# PA14_21175 – Putative ABC-type phosphate/phosphonate transport system, periplasmic component in Pseudomonas aeruginosa

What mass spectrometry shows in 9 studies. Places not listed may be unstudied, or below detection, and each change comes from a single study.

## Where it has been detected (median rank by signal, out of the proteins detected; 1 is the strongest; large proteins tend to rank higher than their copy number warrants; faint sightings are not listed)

- cultured cells  rank 210 of 2500 (8 studies, middle half 180 to 250)
- pellicle biofilm  rank 190 of 1800 (1 study)

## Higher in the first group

- Pseudomonas aeruginosa PA14 liquid cultures; 6 h vs 1 h of growth: 2.7-fold (n=4)